Human cytomegalovirus UL96 (Protein UL96)

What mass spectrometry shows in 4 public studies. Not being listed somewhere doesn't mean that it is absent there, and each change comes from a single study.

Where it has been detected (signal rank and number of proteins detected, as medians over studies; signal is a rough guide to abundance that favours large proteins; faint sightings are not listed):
  HFFF2 cells (Homo sapiens with Human betaherpesvirus 5) | #3100 of 6800 (1 study)
  fibroblasts (Homo sapiens with human cytomegalovirus) | #3300 of 6600 (1 study)
  HFFF-TERT fibroblasts (Homo sapiens with Human betaherpesvirus 5) | #3600 of 7800 (1 study)
  HFFF-TERT fibroblasts (Homo sapiens with human cytomegalovirus) | #4700 of 7300 (1 study)